## AGT3 (Alanine--glyoxylate aminotransferase 2 homolog 2, mitochondrial) in Arabidopsis thaliana

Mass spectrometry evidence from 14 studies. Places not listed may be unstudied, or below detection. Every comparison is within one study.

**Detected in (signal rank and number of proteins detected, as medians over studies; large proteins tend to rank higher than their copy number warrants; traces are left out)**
- root — #3100 of 7800 (2 studies, 1400 to 4900)
- leaf epidermis — #2300 of 3700 (1 study)
- cell suspension culture — #2900 of 4800 (1 study)
- seed — #4100 of 7800 (1 study)
- seedling — #3700 of 6100 (5 studies, 2800 to 4300)

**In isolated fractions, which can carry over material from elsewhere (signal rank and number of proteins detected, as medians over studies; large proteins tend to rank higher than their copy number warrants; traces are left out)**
- hypocotyl, cytosol — #620 of 2900 (1 study)

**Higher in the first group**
- lon1-1 mutant vs wild type Col-0 — 8-day-old dark-grown seedlings of Arabidopsis thaliana — 1.8-fold (n=3)
- carbon starvation vs control with carbon — Arabidopsis thaliana Col-0 plants — 3.5-fold (n=4)
- nitrogen starvation vs control with nitrogen — Arabidopsis thaliana Col-0 plants — 2.9-fold (n=4)
- carbon starvation vs control with carbon, in atg5 knockout — Arabidopsis thaliana plants — 45-fold (n=4)
- carbon starvation vs control with carbon, in atg7 knockout — Arabidopsis thaliana plants — 8.2-fold (n=4); this study has 2 more such comparisons

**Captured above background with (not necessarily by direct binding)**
- IMTACT affinity-purified vs crude mitochondrial fraction, flower buds — mitochondria from flower buds of Arabidopsis thaliana expressing the IMTACT construct — 3.6-fold (n=4)
- AHA-labelled click enrichment vs no-AHA control — click-enriched newly synthesized proteins from Arabidopsis thaliana seedlings — 5.6-fold (n=4)